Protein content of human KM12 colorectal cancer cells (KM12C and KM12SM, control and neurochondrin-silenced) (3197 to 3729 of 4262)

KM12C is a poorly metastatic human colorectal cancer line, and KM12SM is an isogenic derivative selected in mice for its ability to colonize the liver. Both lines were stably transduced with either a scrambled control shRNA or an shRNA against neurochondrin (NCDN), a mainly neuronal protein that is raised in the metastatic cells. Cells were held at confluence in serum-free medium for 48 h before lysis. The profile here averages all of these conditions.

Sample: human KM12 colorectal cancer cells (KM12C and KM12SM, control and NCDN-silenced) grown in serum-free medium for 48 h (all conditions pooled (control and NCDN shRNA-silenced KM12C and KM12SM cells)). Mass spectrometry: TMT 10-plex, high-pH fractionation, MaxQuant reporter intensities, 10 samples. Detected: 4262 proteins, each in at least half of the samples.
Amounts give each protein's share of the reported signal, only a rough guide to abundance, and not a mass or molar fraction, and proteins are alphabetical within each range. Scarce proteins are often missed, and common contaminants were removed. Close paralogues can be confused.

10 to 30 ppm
AASDHPPT; ABCC4; ACOT13; ACOT8; ACP1; ACP6; ACTR1B; ACTR8; ACYP1; ADAP1; ADI1; ADPGK; ADPRS; AFF4; AGPAT3; AGR3; AKAP10; AKAP8L; AKTIP; ALG1; ANKRD17; ANKRD22; ANKRD27; ANO1; ANO6; AP1M1.
APOO; AREG; ARFGEF2; ARFRP1; ARHGEF10L; ARHGEF11; ARHGEF18; ARID1A; ARID2; ARID4B; ARIH1; ARL2; ARL8B; ARMH3; ARPIN; ARPP19; ASAP1; ASB9; ATAD5; ATF1/CREB1; ATG2A; ATP8B1; ATRIP; AUP1; AURKB; B2M.
BBX; BCAS2; BCAT2; BCKDK; BCL2L14; BCS1L; BID; BIRC6; BRD8; BRI3BP; BTAF1; BTBD1/BTBD2; C17orf75; C2CD5; C2orf49; CAMK2G; CAMSAP3; CAPN6; CASC3; CASP8; CBX8; CCDC22; CCDC91; CCNB2; CD151; CDC123.
CDC42EP4; CDCP1; CDK4; CDK8/CDK19; CENPF; CFAP20; CHAF1A; CHEK1; CHKA; CHMP2A; CHMP4A; CIAO1; CIAO2A; CIP2A; CKAP2L; CLCN7; CLK3; CLMN; CMIP; CNOT4; COA3; COA7; COMMD9; COPS7B; COX5B; COX7A2.
CPVL; CRACR2A; CRKL; CSNK1D/CSNK1E; CTU2; CWC27; CYB5R2; DCTD; DCTPP1; DCUN1D1; DDX51; DFFA; DHODH; DHX33; DHX36; DMD; DNAJA4; DNAJB14; DNAJC5; DOCK6; DPAGT1; DSN1; DST; DUSP11; DUSP12; ECE1.
EIF2AK3; ELMO3; EMC3; EMC7; EMD; ENDOG; ENPP4; EOGT; EPN1/EPN3; ERAP2; ERGIC3; ERICH1; EXOC6; EXOSC3; EXOSC8; FAF1; FAM169A; FAR1; FARP2; FAT1; FCHO2; FECH; FKBP2; FKBP7; FLVCR1; FLYWCH2.
FN3K; FNDC3A; FOXK2; FRA10AC1; FTO; GAA; GALK1; GALNT6; GDPGP1; GEMIN6; GET1; GGA2; GLE1; GLMN; GNA13; GOLIM4; GOLM2; GPAA1; GPATCH1; GPX4; GRAMD1C; GRHL2; GSTT2B/GSTT2; GTF2E1; GTF2H3; GTF3C5.
GUK1; GULP1; GYG1; HAT1; HAUS7; HAX1; HEBP2; HECTD3; HIP1; HNF4A; HOOK2; HPF1; HRAS; HTRA2; IBA57; IFIT1; IFT27; IGSF8; IL18; IMP4; IMPDH1; INPPL1; INTS14; INTS6; INTS9; IPO7.
IRAK1; ISG20; ITM2C; ITPRID2; ITSN1; KAT2A; KATNA1; KGD4; KHNYN; KIAA1143; KIF18B; KIF1C; KLF5; KNOP1; KPNA4; LAMC1; LARP4; LCMT1; LEO1; LETMD1; LIMK2; LPCAT4; LRATD2; LRCH1; LSM4; MADD.
MAIP1; MAN2B1; MAP2K4; MAP2K6; MCF2L; MED16; MED17; MED18; MED20; MELK; METAP1; MFGE8; MGA; MGAT2; MICAL2; MICAL3; MICU2; MLXIP; MORF4L1; MPHOSPH8; MRI1; MRPL16; MRPL2; MRPL43; MRPL45; MRPL53.
MRPS18B; MRPS26; MTFR2; MTIF3; MTMR14; MTX1; MYO19; MYO5B; NAA20; NADSYN1; NARS2; NBEAL2; NCAPG2; NCAPH2; NCDN; NDUFA2; NDUFA6; NDUFA8; NDUFAF1; NDUFAF5; NDUFB5; NEBL; NECTIN2; NEDD4L; NEK7/NEK6; NELFA.
NELFB; NEMP1; NFATC2IP; NHSL1; NHSL3; NOL7; NOP9; NPEPL1; NPM3; NPTN; NSMCE2; NSMCE3; NUDT1; NUDT15; NUDT19; NUDT3; NUP188; NUP35; NUP62; NVL; OAS3; ORC4; PAAF1; PAFAH1B2; PAK4; PARP9.
PAXBP1; PCDH1; PCNT; PDCD10; PDCL3; PDE8B; PFDN1; PFKFB2; PGPEP1; PGRMC1; PHKG2; PI4KB; PIK3R4; PIWIL1; PKN1; PLA2G4A; PLCD1; PLIN2; PNPLA8; POF1B; POGZ; POLR1F; POLR2H; POLR3B; POLR3E; POM121C/POM121/POMZP3/….
POP4; PPCS; PPIC; PPP1R1B; PPP6C; PPP6R1; PPP6R3; PPTC7; PRKRIP1; PRNP; PRPF38A; PRPF39; PRRC1; PSD3; PSEN1; PSME3IP1; PSMG1; PTPN3; PTPN6; PTPRJ; PTRH2; PWP1; PWP2; PXN; QDPR; QSOX1.
QTRT2; RAB23; RAB33B/RAB33A; RABAC1; RABEP1; RABL6; RAD51AP1; RAD51C; RAF1; RALBP1; RALGAPA2; RAP1GDS1; RBMX2; RBPJ; RCOR1/RCOR3; RDH10; REEP4; RELCH; RFX1; RHOF; RHPN2; RIGI; RIOK1; RIPK2; RMDN3; RNF25.
RNGTT; RP9; RPIA; RPP38; RPS6KA5; RPS6KB1; RPUSD4; RRM2; RRP15; RSBN1; RTTN; SAP130; SAP30BP; SCD; SCIN; SDCBP2; SDF2; SEH1L; SEL1L; SEPHS1; SEPSECS; SEPTIN6; SFXN3; SGPP1; SGTB; SH3BGRL2.
SH3BP1/BARGIN; SH3KBP1; SLC25A4; SLC25A40; SLC33A1; SLC35F6; SLC5A6; SLC9A1; SLFN5; SLX9; SMAP2; SMARCAD1; SMARCB1; SMARCD2; SMG8; SMTN; SNF8; SNIP1; SNUPN; SNX15; SNX27; SNX3; SORBS1; SPAG1; SPEN; SPIN1.
SPTBN2; SPTLC2; SRPK2; SRPRB; STAG1; STARD7; STAT5B/STAT5A; STAU2; STEEP1; STRN; STUB1; SURF1; SYNJ2; SYNRG; SYVN1; TACC1; TAF4; TAX1BP3; TBC1D10B; TBC1D2B; TCF25; TDRKH; TERF1; TERF2IP; TICRR; TIMM21.
TIMM9; TLR3; TM9SF1; TMEM245; TMEM30B; TMEM33; TMX3; TNK1; TNRC6B; TOX4/TOX/TOX3; TP53BP2; TPM1; TPM4; TRABD; TRAPPC12; TRAPPC8; TRIP13; TTC17; TTF2; TTK; TUBB2A/TUBB2B; TUBB8; TUT1; TXNIP; TXNL4A; UAP1L1.
UBA5; UBE2E1; UBE3C; UBN2; UCK2; UHRF1; UNG; UQCC2; UQCRHL/UQCRH; USP19; USP4; USP48; USP54; USP8; UTP18; UTRN; VAV2; VCPIP1; VIPAS39; VPS26B; VPS41; VPS52; VSNL1; WASH3P/WASH2P/WASH6P/…; WDR13; WDR36.
WDR74; WDR75; WDR89; WIPF2; WRNIP1; WWC1; XPNPEP3; XRCC4; ZBTB40; ZC3H7A; ZDHHC5; ZNG1B/ZNG1A; ZRANB2.